# CTNNA3, Catenin alpha-3, Homo sapiens

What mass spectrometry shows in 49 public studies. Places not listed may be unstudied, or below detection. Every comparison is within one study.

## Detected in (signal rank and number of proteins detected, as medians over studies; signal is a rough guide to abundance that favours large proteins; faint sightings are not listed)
- left ventricle: no. 450 of 5000 (5 studies, 310 to 840)
- cardiac organoids: no. 570 of 5200 (2 studies, 380 to 760)
- heart left ventricle: no. 450 of 3100 (5 studies, 370 to 860)
- stem cell-derived cardiomyocyte aggregates: no. 560 of 4000 (1 study)
- myocardium: no. 500 of 2800 (1 study)
- interventricular septum: no. 700 of 5400 (1 study)
- left atrium: no. 900 of 5300 (1 study)
- heart: no. 740 of 3500 (4 studies, 420 to 1100)
- right atrium: no. 920 of 5200 (2 studies, 680 to 1200)
- right ventricle myocardium: no. 680 of 2600 (1 study)
- left atrial appendage: no. 620 of 2200 (1 study)
- iPSC-derived cardiomyocytes: no. 950 of 4600 (6 studies, 490 to 4200)
- right atrial appendage: no. 1000 of 3900 (1 study)
- iPSC-derived cardioids: no. 1300 of 4600 (1 study)
- brainstem: no. 1300 of 4000 (1 study)
- left ventricle myocardium: no. 1000 of 2700 (2 studies, 820 to 1300)
- skeletal muscle fibers: no. 1300 of 3200 (1 study)
- medulla oblongata: no. 1300 of 2900 (1 study)
- iPSC-derived cardiac cells: no. 2100 of 6800 (1 study)
- cardiac microtissue: no. 1500 of 3300 (1 study)
- white matter: no. 2200 of 5200 (2 studies, 1900 to 2500)
- cerebellum: no. 1800 of 3500 (4 studies, 1300 to 2700)
- cerebral cortex: no. 2900 of 6200 (2 studies, 1900 to 3900)
- hippocampus: no. 2900 of 5300 (1 study)
- entorhinal cortex: no. 2900 of 4800 (1 study)
- CA1 region of hippocampus: no. 3100 of 5300 (1 study)
- A673 cells: no. 3500 of 6300 (1 study)
- skeletal muscle: no. 3300 of 5100 (1 study)
- prefrontal cortex: no. 4900 of 8500 (1 study)
- iPSC-derived neural cells: no. 5000 of 8300 (1 study)

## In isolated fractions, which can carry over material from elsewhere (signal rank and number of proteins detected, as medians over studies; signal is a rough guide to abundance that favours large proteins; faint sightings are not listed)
- spinal cord, synaptoneurosomes: no. 280 of 5500 (1 study)
- brain white matter, myelin: no. 740 of 4600 (1 study)

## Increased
- human iPSC-derived cardiomyocytes | day 60 vs day 5 of maturation, wild type | 99-fold (n=3)
- human iPSC-derived cardiomyocytes | day 60 vs day 5 of maturation, cTnC D65A mutant | 49-fold (n=3)

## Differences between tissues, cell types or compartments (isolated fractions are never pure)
- human heart tissue biopsies from patients undergoing mitral valve surgery | left atrium vs left ventricle | 2.6-fold lower (n=3)

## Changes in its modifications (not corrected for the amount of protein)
- K162 ubiquitylation (GlyGly on lysine) (Q9UI47): left atrial appendage tissue of patients undergoing cardiac valve surgery | atrial fibrillation vs sinus rhythm | 1.6-fold lower (n=3)
- S197 phosphorylation (Q9UI47): left ventricle myocardium of adult humans | advanced heart failure vs non-failing control | 1.6-fold higher (n=8)